== Cavia porcellus Uncharacterized protein (FLII) ==

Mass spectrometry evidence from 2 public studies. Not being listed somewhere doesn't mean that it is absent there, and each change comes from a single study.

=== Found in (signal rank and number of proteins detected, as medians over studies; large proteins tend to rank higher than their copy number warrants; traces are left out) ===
- choroid	#670 of 6700 (1 study)
- sclera	#680 of 6100 (1 study)
- retina	#2500 of 6600 (1 study)

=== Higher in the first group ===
- aortic constriction plus isoproterenol heart failure vs sham control [left ventricle free wall of guinea pig hearts]: 1.4-fold (n=4)